## Mob1a MOB kinase activator 1A in Mus musculus

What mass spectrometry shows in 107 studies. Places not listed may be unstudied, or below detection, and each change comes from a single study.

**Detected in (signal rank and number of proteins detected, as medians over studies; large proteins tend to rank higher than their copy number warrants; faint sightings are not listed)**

spinal cord macrophages	no. 480 of 8400 (1 study)
spermatocytes	no. 640 of 7000 (1 study)
microglia	no. 660 of 6500 (6 studies, 410 to 2300)
marginal zone B cells	no. 650 of 4900 (1 study)
splenic marginal zone B cells	no. 650 of 4900 (1 study)
cultured microglia	no. 970 of 7000 (1 study)
B cells	no. 920 of 6000 (1 study)
thymus	no. 1200 of 8000 (1 study)
small cell lung cancer cells	no. 1000 of 5700 (1 study)
spleen B cells	no. 980 of 5300 (1 study)
bone marrow neutrophils	no. 710 of 2600 (2 studies, 580 to 840)
round spermatids	no. 1400 of 7000 (1 study)
femur	no. 1300 of 6200 (1 study)
IMG microglial cells	no. 1500 of 8300 (1 study)
forearm bone	no. 1400 of 6400 (1 study)
spermatogonia	no. 1500 of 7300 (1 study)
testis	no. 1600 of 7800 (4 studies, 950 to 7100)
Hepa 1-6 cells	no. 1200 of 4500 (1 study)
pelvis	no. 1400 of 6100 (1 study)
bone marrow pro/pre-B cells	no. 1200 of 4200 (1 study)
BV-2 cells	no. 1600 of 7100 (2 studies, 1400 to 1800)
calvaria	no. 1300 of 4600 (1 study)
pancreatic cancer cells	no. 1600 of 7100 (1 study)
natural killer cells	no. 1300 of 4600 (1 study)
hematopoietic progenitor cells	no. 1600 of 6600 (1 study)
LM3 cells	no. 1500 of 5800 (1 study)
spinal cord stem cell cultures	no. 1800 of 7700 (1 study)
preosteoclasts	no. 1600 of 5600 (1 study)
naive CD4+ T cells	no. 1200 of 3100 (1 study)
cytotoxic T cells	no. 1800 of 6400 (4 studies, 1500 to 1900)
Ba/F3 cells	no. 1600 of 4900 (3 studies, 1500 to 1900)
MPC3 cells	no. 1200 of 2500 (1 study)
colon (Mus musculus with Citrobacter rodentium)	no. 1600 of 4700 (1 study)
heart left ventricle	no. 1700 of 5000 (1 study)
CLU177 cells	no. 1600 of 4100 (1 study)
ovary	no. 2200 of 7900 (1 study)
T cells	no. 1700 of 4500 (2 studies, 780 to 2500)
AML12 cells	no. 1500 of 3700 (1 study)
lung tumor-derived cells	no. 1100 of 2000 (1 study)
embryonic fibroblasts	no. 2100 of 6900 (7 studies, 1200 to 3700)
small intestine	no. 2100 of 6900 (1 study)
dorsal root ganglion macrophages	no. 1100 of 1900 (1 study)
Th2 cells	no. 2200 of 7100 (1 study)
kidney glomerulus	no. 2500 of 8800 (1 study)
Pfa1 embryonic fibroblasts	no. 1200 of 1900 (1 study)
NIH-3T3 cells	no. 2100 of 5700 (3 studies, 1300 to 2300)
neocortex	no. 2100 of 5100 (1 study)
embryonic stem cells	no. 2400 of 6800 (5 studies, 1400 to 3700)
immortalized bone marrow-derived macrophages	no. 1700 of 3500 (3 studies, 1400 to 1700)
embryonic cerebral cortex	no. 2300 of 5300 (1 study)
forepaw	no. 1900 of 3500 (1 study)
cortical GFP-negative cells	no. 2200 of 4700 (1 study)
alveolar macrophages	no. 2000 of 4000 (1 study)
gonadal white adipocytes	no. 2800 of 7600 (1 study)
iKras PDAC cells	no. 2300 of 5100 (1 study)
lineage-negative bone marrow cells	no. 2100 of 4000 (1 study)
skeletal muscle	no. 2000 of 3800 (1 study)
Th17 cells	no. 2300 of 4600 (2 studies, 1700 to 2900)
head	no. 2600 of 5800 (1 study)
lung	no. 3000 of 7900 (4 studies, 2100 to 4300)
forebrain	no. 3000 of 7600 (1 study)
back skin	no. 2100 of 3600 (1 study)
embryo	no. 2600 of 5700 (1 study)
activated B cells	no. 3200 of 7800 (2 studies, 1700 to 4700)
gastruloids	no. 2800 of 5500 (1 study)
lung tumor	no. 2600 of 5000 (2 studies)
kidney tubules	no. 3000 of 6100 (2 studies, 2900 to 3000)
E0771 cells	no. 2900 of 6000 (1 study)
LLC cells	no. 2900 of 5500 (1 study)
right ventricle	no. 2800 of 4900 (1 study)
B16 cells	no. 3100 of 5600 (1 study)
left ventricle	no. 3000 of 5100 (2 studies, 2900 to 3100)
GT1-7 cells	no. 2800 of 4200 (1 study)
glomerulus	no. 3800 of 7400 (2 studies, 1900 to 5600)
lung fibroblasts	no. 3700 of 7100 (1 study)
fibroblasts	no. 4200 of 7900 (1 study)
epididymal white adipose tissue	no. 3400 of 4800 (1 study)
brain	no. 5300 of 8900 (2 studies, 4500 to 6100)

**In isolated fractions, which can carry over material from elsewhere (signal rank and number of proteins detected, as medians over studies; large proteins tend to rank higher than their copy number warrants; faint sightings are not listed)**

bone marrow, cytoplasm	no. 640 of 7300 (1 study)
gonadal white adipocytes, culture medium	no. 660 of 6900 (1 study)
bone marrow neutrophils, neutrophil extracellular traps (Mus musculus with SFTS virus)	no. 820 of 4200 (1 study)
bone marrow neutrophils, neutrophil extracellular traps	no. 890 of 4600 (1 study)

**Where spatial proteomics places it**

cytoplasm	liver

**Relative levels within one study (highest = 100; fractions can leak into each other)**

microglia 100, cultured microglia 67, BV-2 cells 22

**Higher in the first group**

96 h vs 0 h — mouse embryonic stem cell-derived gastruloids — 1.6x (n=3)
Pkp2 conditional knockout vs control — right ventricle of mice — 1.7x (n=5)

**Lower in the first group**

LPS and IL-4 (24 h) vs naive — CD19+ B cells sorted from lymph nodes of adult C57BL/6 mice — 3x (n=3)
anti-CD40 (40 h) vs naive — B cells purified from lymph nodes of adult C57BL/6 mice — quantified only in naive (n=3)
anti-CD40 + IL-4 (40 h) vs naive — B cells purified from lymph nodes of adult C57BL/6 mice — 23x (n=3)
anti-IgM (40 h) vs naive — B cells purified from lymph nodes of adult C57BL/6 mice — quantified only in naive (n=3)
anti-IgM + anti-CD40 (40 h) vs naive — B cells purified from lymph nodes of adult C57BL/6 mice — quantified only in naive (n=3); this study has 2 more such comparisons
48 h vs 0 h — mouse embryonic stem cell-derived gastruloids — 1.5x (n=3)

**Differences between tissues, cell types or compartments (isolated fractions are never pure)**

GFP-positive interneurons vs GFP-negative cells, both sham — Mus musculus — 1.7x lower (n=6)
pDC vs cDC1 — Mus musculus — 2.5x lower (n=4)

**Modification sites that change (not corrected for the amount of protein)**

T35 phosphorylation (Q921Y0): BCNU and auranofin (2 h) vs untreated, both stimulated with insulin — 3T3-L1 adipocytes differentiated in culture from fibroblasts — 1.6x higher (n=4)
T35 phosphorylation (Q921Y0): insulin stimulation vs no insulin, both untreated — 3T3-L1 adipocytes differentiated in culture from fibroblasts — 1.6x lower (n=4)
T35 phosphorylation (Q921Y0): EPO vs untreated, wild-type JAK2 — mouse Ba/F3 pro-B cells expressing JAK2 — 2.2x higher (n=4)
T35 phosphorylation (Q921Y0): BVD-523 vs no inhibitor, Erk1 R84S, day 3 — mouse NIH3T3 cell clones stably expressing human Erk1 — 3.9x lower (n=3)